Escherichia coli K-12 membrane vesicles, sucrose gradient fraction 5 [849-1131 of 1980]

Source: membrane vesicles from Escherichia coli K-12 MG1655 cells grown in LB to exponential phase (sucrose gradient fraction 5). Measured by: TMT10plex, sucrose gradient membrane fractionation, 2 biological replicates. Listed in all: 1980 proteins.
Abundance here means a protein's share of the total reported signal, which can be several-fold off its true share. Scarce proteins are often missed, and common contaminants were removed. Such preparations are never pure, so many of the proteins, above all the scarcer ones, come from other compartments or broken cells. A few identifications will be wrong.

Siroheme synthase (cysG): 240 ppm; Cytochrome c-type biogenesis protein CcmF (ccmF): 240 ppm, annotated in: cell inner membrane; Fumarate reductase subunit D (frdD): 240 ppm, annotated in: cell inner membrane; Pyruvate formate-lyase 1-activating enzyme (pflA): 240 ppm, annotated in: cytoplasm; NAD-dependent dihydropyrimidine dehydrogenase subunit PreT (preT): 240 ppm; Glutathione-regulated potassium-efflux system protein KefB (kefB): 240 ppm, annotated in: cell inner membrane; Putative membrane-bound redox modulator Alx (alx): 230 ppm, annotated in: cell inner membrane; T-protein (tyrA): 230 ppm, annotated in: cytoplasm; Lysine exporter LysO (lysO): 230 ppm, annotated in: cell inner membrane; Multidrug resistance protein MdtC (mdtC): 230 ppm, annotated in: cell inner membrane; Ribosomal protein S12 methylthiotransferase accessory factor YcaO (ycaO): 230 ppm; Propionate kinase (tdcD): 230 ppm; Putative basic amino acid antiporter YfcC (yfcC): 230 ppm, annotated in: cell inner membrane; Fe(3+) dicitrate-binding periplasmic protein FecB (fecB): 230 ppm, annotated in: periplasm; Probable Ni/Fe-hydrogenase 2 b-type cytochrome subunit (hybB): 230 ppm, annotated in: cell inner membrane; Pantothenate kinase (coaA): 230 ppm, annotated in: cytoplasm; Type I restriction enzyme EcoKI specificity subunit (hsdS): 230 ppm.
Bifunctional (p)ppGpp synthase/hydrolase SpoT (spoT): 230 ppm, annotated in: cytoplasm; UPF0208 membrane protein YfbV (yfbV): 230 ppm, annotated in: cell inner membrane; Dipeptide and tripeptide permease B (dtpB): 230 ppm, annotated in: cell inner membrane; ADP-L-glycero-D-manno-heptose-6-epimerase (hldD): 230 ppm; Intermembrane transport lipoprotein PqiC (pqiC): 230 ppm, annotated in: cell outer membrane; K(+)/H(+) antiporter NhaP2 (cvrA): 230 ppm, annotated in: cell inner membrane; High-affinity gluconate transporter (gntP): 230 ppm, annotated in: cell inner membrane; Farnesyl diphosphate synthase (ispA): 230 ppm, annotated in: cytoplasm; Exodeoxyribonuclease 7 large subunit (xseA): 230 ppm, annotated in: cytoplasm; Ribonuclease 3 (rnc): 230 ppm, annotated in: cytoplasm; Lipid-A-disaccharide synthase (lpxB): 220 ppm; Orotidine 5'-phosphate decarboxylase (pyrF): 220 ppm; H(+)/Cl(-) exchange transporter ClcA (clcA): 220 ppm, annotated in: cell inner membrane; Sodium-potassium/proton antiporter ChaA (chaA): 220 ppm, annotated in: cell inner membrane; Uncharacterized transporter YfbS (yfbS): 220 ppm, annotated in: cell inner membrane; Sorbitol-6-phosphate 2-dehydrogenase (srlD): 220 ppm; Methionine aminopeptidase (map): 220 ppm.
Outer membrane porin PhoE (phoE): 220 ppm, annotated in: cell outer membrane; Sulfate transporter CysZ (cysZ): 220 ppm, annotated in: cell inner membrane; DNA-binding protein H-NS (hns): 220 ppm, annotated in: cytoplasm and nucleoid; Uridine kinase (udk): 220 ppm, annotated in: cytoplasm; Exu regulon transcriptional regulator (exuR): 220 ppm; Small ribosomal subunit protein bS16 (rpsP): 220 ppm; Ras-like GTPase YcjX (ycjX): 220 ppm; Uncharacterized lipoprotein YceB (yceB): 220 ppm, annotated in: cell membrane; tRNA threonylcarbamoyladenosine dehydratase (tcdA): 220 ppm, annotated in: membrane; DNA primase (dnaG): 220 ppm; Exoribonuclease 2 (rnb): 220 ppm, annotated in: cytoplasm; Inner membrane protein YccF (yccF): 210 ppm, annotated in: cell inner membrane; Oxygen-independent coproporphyrinogen III oxidase (hemN): 210 ppm, annotated in: cytoplasm; Phosphatidylglycerol--prolipoprotein diacylglyceryl transferase (lgt): 210 ppm, annotated in: cell inner membrane; Curved DNA-binding protein (cbpA): 210 ppm, annotated in: cytoplasm and nucleoid; Uncharacterized protein YdiY (ydiY): 210 ppm; Uncharacterized lipoprotein YbaY (ybaY): 210 ppm, annotated in: cell membrane.
Flagellin (fliC): 210 ppm, annotated in: secreted and bacterial flagellum; Inner membrane protein YjcH (yjcH): 210 ppm, annotated in: cell inner membrane; Probable transporter YedE (yedE): 210 ppm, annotated in: cell inner membrane; DNA-binding transcriptional regulator NtrC (glnG): 210 ppm, annotated in: cytoplasm; Outer membrane lipoprotein YnbE (ynbE): 210 ppm, annotated in: cell outer membrane; Peptide chain release factor RF2 (prfB): 210 ppm, annotated in: cytoplasm; D-methionine transport system permease protein MetI (metI): 210 ppm, annotated in: cell inner membrane; Probable serine transporter (dlsT): 210 ppm, annotated in: cell inner membrane; DNA repair protein RadA (radA): 210 ppm; Uncharacterized protein YebO (yebO): 210 ppm, annotated in: cell membrane; Sensor histidine kinase ZraS (zraS): 210 ppm, annotated in: cell inner membrane; Tryptophan--tRNA ligase (trpS): 210 ppm, annotated in: cytoplasm; Inner membrane protein YhaH (yhaH): 210 ppm, annotated in: cell inner membrane; Fe(3+) dicitrate transport system permease protein FecD (fecD): 210 ppm, annotated in: cell inner membrane; NAD-dependent dihydropyrimidine dehydrogenase subunit PreA (preA): 210 ppm; RNA polymerase sigma-54 factor (rpoN): 210 ppm; Inner membrane protein YgfX (ygfX): 210 ppm, annotated in: cell inner membrane.
Glutamine--tRNA ligase (glnS): 210 ppm, annotated in: cytoplasm; Inner membrane-spanning protein YciB (yciB): 210 ppm, annotated in: cell inner membrane; Dihydrofolate synthase/folylpolyglutamate synthase (folC): 210 ppm; Putative gluconeogenesis factor (ybhK): 200 ppm, annotated in: cytoplasm; Divalent metal cation transporter MntH (mntH): 200 ppm, annotated in: cell inner membrane; Leucine-responsive regulatory protein (lrp): 200 ppm; SsrA-binding protein (smpB): 200 ppm, annotated in: cytoplasm; Coenzyme A biosynthesis bifunctional protein CoaBC (coaBC): 200 ppm; Small heat shock protein IbpA (ibpA): 200 ppm, annotated in: cytoplasm; Cyclopropane-fatty-acyl-phospholipid synthase (cfa): 200 ppm, annotated in: cytoplasm; Adenine permease AdeP (adeP): 200 ppm, annotated in: cell inner membrane; Glucans biosynthesis protein C (mdoC): 200 ppm, annotated in: cell membrane; L-cystine transport system permease protein TcyL (tcyL): 200 ppm, annotated in: cell inner membrane; Nuclease SbcCD subunit C (sbcC): 200 ppm; Respiratory nitrate reductase 1 gamma chain (narI): 200 ppm, annotated in: cell inner membrane; Response regulator UvrY (uvrY): 200 ppm, annotated in: cytoplasm; Succinate--CoA ligase [ADP-forming] subunit beta (sucC): 200 ppm.
Uncharacterized lipoprotein YajI (yajI): 200 ppm, annotated in: cell membrane; HTH-type transcriptional regulator TdcA (tdcA): 200 ppm; Uncharacterized oxidoreductase YgjR (ygjR): 200 ppm; Probable galactarate/D-glucarate transporter GarP (garP): 200 ppm, annotated in: cell inner membrane; Valine--pyruvate aminotransferase (avtA): 190 ppm, annotated in: cytoplasm; Probable manganese efflux pump MntP (mntP): 190 ppm, annotated in: cell inner membrane; Transposase InsH for insertion sequence element IS5A (insH1): 190 ppm; Dye-decolorizing peroxidase YfeX (yfeX): 190 ppm, annotated in: cytoplasm; Peptidase B (pepB): 190 ppm, annotated in: cytoplasm; Cardiolipin synthase B (clsB): 190 ppm, annotated in: cell membrane; Elongation factor P (efp): 190 ppm, annotated in: cytoplasm; UPF0053 inner membrane protein YoaE (yoaE): 190 ppm, annotated in: cell inner membrane; D-erythrose-4-phosphate dehydrogenase (epd): 190 ppm, annotated in: cytoplasm; Ribonucleotide monophosphatase NagD (nagD): 190 ppm; Glycine dehydrogenase (decarboxylating) (gcvP): 190 ppm; Hydrogenase-1 large chain (hyaB): 190 ppm, annotated in: cell membrane; L-serine dehydratase TdcG (tdcG): 190 ppm.
Inner membrane transport protein YbaT (ybaT): 190 ppm, annotated in: cell inner membrane; Pyruvate kinase I (pykF): 190 ppm; Inner membrane transport protein YhjV (yhjV): 190 ppm, annotated in: cell inner membrane; Nickel transport system permease protein NikB (nikB): 190 ppm, annotated in: cell inner membrane; Cys-tRNA(Pro)/Cys-tRNA(Cys) deacylase YbaK (ybaK): 190 ppm, annotated in: cytoplasm; Glutamate racemase (murI): 190 ppm; Large ribosomal subunit protein bL33 (rpmG): 190 ppm; GTP 3',8-cyclase (moaA): 190 ppm; Phosphopentomutase (deoB): 190 ppm, annotated in: cytoplasm; Putative outer membrane protein YedS (yedS): 190 ppm, annotated in: cell outer membrane; PTS system galactitol-specific EIIA component (gatA): 180 ppm, annotated in: cytoplasm; Vitamin B12 import ATP-binding protein BtuD (btuD): 180 ppm, annotated in: cell inner membrane; High-affinity choline transport protein (betT): 180 ppm, annotated in: cell inner membrane; Ribose-phosphate pyrophosphokinase (prs): 180 ppm, annotated in: cytoplasm; Anaerobic glycerol-3-phosphate dehydrogenase subunit B (glpB): 180 ppm, annotated in: cell inner membrane; Cell division protein ZapD (zapD): 180 ppm, annotated in: cytoplasm; Dipeptide-binding protein (dppA): 180 ppm, annotated in: periplasm.
L-asparaginase 2 (ansB): 180 ppm, annotated in: periplasm; Glycogen synthase (glgA): 180 ppm; Phosphoserine phosphatase (serB): 180 ppm; N-acetylmuramoyl-L-alanine amidase AmiD (amiD): 180 ppm, annotated in: cell outer membrane; Intermembrane phospholipid transport system binding protein MlaC (mlaC): 180 ppm, annotated in: periplasm; Uncharacterized oxidoreductase YciK (yciK): 180 ppm; DNA helicase II (uvrD): 180 ppm; Uncharacterized protein YigA (yigA): 180 ppm; Probable phosphoglycerate mutase GpmB (gpmB): 180 ppm; Inner membrane ABC transporter permease protein YejE (yejE): 180 ppm, annotated in: cell inner membrane; Polyphosphate kinase (ppk): 180 ppm, annotated in: cell membrane; PTS system mannose-specific EIIC component (manY): 180 ppm, annotated in: cell inner membrane; 1,4-alpha-glucan branching enzyme GlgB (glgB): 180 ppm; Flagellar biosynthetic protein FliP (fliP): 180 ppm, annotated in: cell inner membrane and bacterial flagellum basal body; NMN amidohydrolase-like protein YfaY (yfaY): 180 ppm; PEP-dependent dihydroxyacetone kinase, phosphoryl donor subunit DhaM (dhaM): 180 ppm; Uncharacterized protein YqjK (yqjK): 170 ppm.
Cardiolipin synthase C (clsC): 170 ppm; HTH-type transcriptional regulator HexR (hexR): 170 ppm; Protein TsgA (tsgA): 170 ppm, annotated in: cell inner membrane; Uncharacterized lipoprotein YafT (yafT): 170 ppm, annotated in: cell membrane; GMP reductase (guaC): 170 ppm; Inner membrane protein YfdC (yfdC): 170 ppm, annotated in: cell inner membrane; Arginine ABC transporter permease protein ArtQ (artQ): 170 ppm, annotated in: cell inner membrane; Large ribosomal subunit protein bL32 (rpmF): 170 ppm; Pyruvate dehydrogenase [ubiquinone] (poxB): 170 ppm, annotated in: cell inner membrane; Uncharacterized protein YeiS (yeiS): 170 ppm, annotated in: membrane; Glutamate/aspartate import permease protein GltJ (gltJ): 170 ppm, annotated in: cell inner membrane; Uncharacterized transporter YdhK (ydhK): 170 ppm, annotated in: cell membrane; Voltage-gated potassium channel Kch (kch): 170 ppm, annotated in: cell inner membrane; NADH-quinone oxidoreductase subunit E (nuoE): 170 ppm; UPF0266 membrane protein YobD (yobD): 170 ppm, annotated in: cell inner membrane; Small ribosomal subunit protein uS19 (rpsS): 170 ppm; Lysophospholipid transporter LplT (lplT): 170 ppm, annotated in: cell inner membrane.
Lactaldehyde dehydrogenase (aldA): 170 ppm; NADH-quinone oxidoreductase subunit K (nuoK): 170 ppm, annotated in: cell inner membrane; Methionine synthase (metH): 170 ppm; Thymidylate kinase (tmk): 170 ppm; Beta-barrel assembly-enhancing protease (bepA): 170 ppm, annotated in: periplasm; Thiol:disulfide interchange protein DsbA (dsbA): 170 ppm, annotated in: periplasm; Cation/acetate symporter ActP (actP): 170 ppm, annotated in: cell inner membrane; DNA mismatch repair protein MutL (mutL): 170 ppm; Fatty acid metabolism regulator protein (fadR): 170 ppm, annotated in: cytoplasm; ATP phosphoribosyltransferase (hisG): 170 ppm, annotated in: cytoplasm; Zinc transporter ZupT (zupT): 170 ppm, annotated in: cell inner membrane; Pantothenate synthetase (panC): 160 ppm, annotated in: cytoplasm; UDP-3-O-acyl-N-acetylglucosamine deacetylase (lpxC): 160 ppm; Transcriptional regulatory protein CpxR (cpxR): 160 ppm, annotated in: cytoplasm; Purine nucleoside phosphorylase DeoD-type (deoD): 160 ppm; Trehalose-6-phosphate hydrolase (treC): 160 ppm, annotated in: cytoplasm; Right origin-binding protein (rob): 160 ppm.
Nickel transport system permease protein NikC (nikC): 160 ppm, annotated in: cell inner membrane; Glutathione transport system permease protein GsiC (gsiC): 160 ppm, annotated in: cell inner membrane; DnaA regulatory inactivator Hda (hda): 160 ppm, annotated in: cell inner membrane; L-threonine dehydratase biosynthetic IlvA (ilvA): 160 ppm; Inorganic triphosphatase (ygiF): 160 ppm; RNase adapter protein RapZ (rapZ): 160 ppm; Ion-translocating oxidoreductase complex subunit B (rsxB): 160 ppm, annotated in: cell inner membrane; 4-alpha-glucanotransferase (malQ): 160 ppm, annotated in: cytoplasm; Glycogen phosphorylase (glgP): 160 ppm; Uncharacterized protein YbcH (ybcH): 160 ppm; UTP pyrophosphatase (ygjP): 160 ppm; Trifunctional NAD biosynthesis/regulator protein NadR (nadR): 160 ppm, annotated in: cell membrane and cytoplasm; Inner membrane protein YhiM (yhiM): 160 ppm, annotated in: cell inner membrane; Fatty acid oxidation complex subunit alpha (fadB): 160 ppm; [Ribosomal protein uS5]-alanine N-acetyltransferase (rimJ): 160 ppm, annotated in: cytoplasm; Pyridoxine/pyridoxamine 5'-phosphate oxidase (pdxH): 160 ppm; Holliday junction branch migration complex subunit RuvB (ruvB): 160 ppm, annotated in: cytoplasm.
Inhibitor of g-type lysozyme (pliG): 160 ppm, annotated in: periplasm; PTS system N,N'-diacetylchitobiose-specific EIIC component (chbC): 160 ppm, annotated in: cell inner membrane; Tyrosine-specific transport system (tyrP): 160 ppm, annotated in: cell inner membrane; Histidine biosynthesis bifunctional protein HisB (hisB): 160 ppm, annotated in: cytoplasm; HTH-type transcriptional repressor CsqR (csqR): 160 ppm; Ribosomal RNA large subunit methyltransferase E (rlmE): 160 ppm, annotated in: cytoplasm; Uncharacterized sulfatase YdeN (ydeN): 160 ppm; Uncharacterized electron transport protein YkgF (ykgF): 160 ppm; Regulatory protein ViaA (viaA): 160 ppm, annotated in: cytoplasm and cell inner membrane; Cytochrome c-552 (nrfA): 160 ppm, annotated in: periplasm; Outer membrane protein assembly factor BamE (bamE): 160 ppm, annotated in: cell outer membrane; Zinc chaperone YeiR (yeiR): 160 ppm; 23S rRNA 5-hydroxycytidine C2501 synthase (rlhA): 160 ppm; Inner membrane protein YbbJ (ybbJ): 160 ppm, annotated in: cell inner membrane; Cysteine--tRNA ligase (cysS): 160 ppm, annotated in: cytoplasm; dTDP-glucose 4,6-dehydratase 1 (rfbB): 160 ppm; Ribosomal RNA large subunit methyltransferase G (rlmG): 160 ppm, annotated in: cytoplasm.
Transcriptional regulatory protein BtsR (btsR): 150 ppm; Nicotinate-nucleotide pyrophosphorylase [carboxylating] (nadC): 150 ppm; Uncharacterized protein YicN (yicN): 150 ppm; UPF0718 protein YraQ (yraQ): 150 ppm, annotated in: cell membrane; Shikimate transporter (shiA): 150 ppm, annotated in: cell inner membrane; Selenocysteine-specific elongation factor (selB): 150 ppm, annotated in: cytoplasm; 2,3,4,5-tetrahydropyridine-2,6-dicarboxylate N-succinyltransferase (dapD): 150 ppm, annotated in: cytoplasm; Intermembrane transport protein PqiA (pqiA): 150 ppm, annotated in: cell inner membrane; Uncharacterized protein YggE (yggE): 150 ppm; UPF0145 protein YbjQ (ybjQ): 150 ppm; D-allose import ATP-binding protein AlsA (alsA): 150 ppm, annotated in: cell inner membrane; Bacteriophage adsorption protein B (nfrB): 150 ppm, annotated in: cell inner membrane; Adenosine deaminase (add): 150 ppm; Nitrate/nitrite sensor protein NarQ (narQ): 150 ppm, annotated in: cell inner membrane; Peptidyl-tRNA hydrolase (pth): 150 ppm, annotated in: cytoplasm; Serine/threonine transporter SstT (sstT): 150 ppm, annotated in: cell inner membrane; Phenylalanine--tRNA ligase alpha subunit (pheS): 150 ppm, annotated in: cytoplasm.
Ribosomal RNA small subunit methyltransferase G (rsmG): 150 ppm, annotated in: cytoplasm; Carboxy-S-adenosyl-L-methionine synthase (cmoA): 150 ppm; Putative lipoprotein YfiB (yfiB): 150 ppm, annotated in: cell membrane; Inner membrane protein YibH (yibH): 150 ppm, annotated in: cell inner membrane; NAD-dependent malic enzyme (maeA): 150 ppm; Serine hydroxymethyltransferase (glyA): 150 ppm, annotated in: cytoplasm; D-alanyl-D-alanine endopeptidase (pbpG): 150 ppm, annotated in: periplasm; Beta-ketoacyl-[acyl-carrier-protein] synthase III (fabH): 150 ppm, annotated in: cytoplasm; Probable endopeptidase NlpC (nlpC): 150 ppm, annotated in: cell membrane; Stationary phase-inducible protein CsiE (csiE): 150 ppm; Catabolite repressor/activator (cra): 150 ppm; Cytidylate kinase (cmk): 150 ppm, annotated in: cytoplasm; Probable L,D-transpeptidase YnhG (ynhG): 150 ppm, annotated in: periplasm; L-amino acid N-acetyltransferase AaaT (aaaT): 150 ppm; Shikimate kinase 1 (aroK): 150 ppm, annotated in: cytoplasm; dTDP-4-dehydrorhamnose reductase (rfbD): 150 ppm; Ferric enterobactin transport ATP-binding protein FepC (fepC): 150 ppm, annotated in: cell inner membrane.
Iron(3+)-hydroxamate-binding protein FhuD (fhuD): 150 ppm, annotated in: periplasm; L-rhamnonate dehydratase (rhmD): 140 ppm; Phenylalanine-specific permease (pheP): 140 ppm, annotated in: cell inner membrane; Uncharacterized protein YmfE (ymfE): 140 ppm, annotated in: cell membrane; Transcriptional regulatory protein RstA (rstA): 140 ppm, annotated in: cytoplasm; Envelope biogenesis factor ElyC (elyC): 140 ppm, annotated in: cell inner membrane; High-affinity branched-chain amino acid transport ATP-binding protein LivG (livG): 140 ppm; Arginine ABC transporter permease protein ArtM (artM): 140 ppm, annotated in: cell inner membrane; Tellurite methyltransferase (tehB): 140 ppm, annotated in: cytoplasm; Uncharacterized protein YfhG (yfhG): 140 ppm; Uncharacterized protein YkgG (ykgG): 140 ppm; Probable multidrug ABC transporter permease YbhR (ybhR): 140 ppm, annotated in: cell inner membrane; S-adenosylmethionine:tRNA ribosyltransferase-isomerase (queA): 140 ppm, annotated in: cytoplasm; Uncharacterized MFS-type transporter YfcJ (yfcJ): 140 ppm, annotated in: cell inner membrane; Probable membrane transporter protein YfcA (yfcA): 140 ppm, annotated in: cell inner membrane; Nucleoid-associated protein YejK (yejK): 140 ppm, annotated in: cytoplasm and nucleoid; Inner membrane protein YhjD (yhjD): 140 ppm, annotated in: cell inner membrane.
NAD(P)H dehydrogenase (quinone) (wrbA): 140 ppm; Deoxyribose-phosphate aldolase (deoC): 140 ppm, annotated in: cytoplasm; ABC transporter ATP-binding protein ModF (modF): 140 ppm, annotated in: cell inner membrane; Putative O-antigen polymerase (wbbH): 140 ppm, annotated in: cell inner membrane; Ribosomal RNA small subunit methyltransferase H (rsmH): 140 ppm, annotated in: cytoplasm; Thymidylate synthase (thyA): 140 ppm, annotated in: cytoplasm; Multidrug resistance protein D (emrD): 140 ppm, annotated in: cell inner membrane; Replication-associated recombination protein A (rarA): 140 ppm; Flagellar motor switch protein FliM (fliM): 140 ppm, annotated in: cell inner membrane and bacterial flagellum basal body; 1-deoxyxylulose-5-phosphate synthase YajO (yajO): 140 ppm; Uncharacterized protein YegR (yegR): 140 ppm; Arginine--tRNA ligase (argS): 140 ppm, annotated in: cytoplasm; Probable L,D-transpeptidase ErfK/SrfK (erfK): 140 ppm, annotated in: periplasm; UPF0227 protein YcfP (ycfP): 130 ppm; Putative transposase InsL for insertion sequence element IS186A (insL1): 130 ppm; Inner membrane protein YebE (yebE): 130 ppm, annotated in: cell inner membrane; Ubiquinone biosynthesis accessory factor UbiK (ubiK): 130 ppm, annotated in: cytoplasm.
3-oxoacyl-[acyl-carrier-protein] synthase 2 (fabF): 130 ppm; Bifunctional ligase/repressor BirA (birA): 130 ppm; DNA replication and repair protein RecF (recF): 130 ppm, annotated in: cytoplasm; Oxygen-dependent choline dehydrogenase (betA): 130 ppm, annotated in: cell membrane; Sigma factor-binding protein Crl (crl): 130 ppm, annotated in: cytoplasm; 3-dehydroquinate synthase (aroB): 130 ppm, annotated in: cytoplasm; 2-dehydro-3-deoxygluconokinase (kdgK): 130 ppm; Flagellar motor switch protein FliG (fliG): 130 ppm, annotated in: cell inner membrane and bacterial flagellum basal body; D-alanyl-D-alanine-carboxypeptidase/endopeptidase AmpH (ampH): 130 ppm, annotated in: cell inner membrane; Aspartate aminotransferase (aspC): 130 ppm, annotated in: cytoplasm; Integration host factor subunit alpha (ihfA): 130 ppm, annotated in: cytoplasm and nucleoid.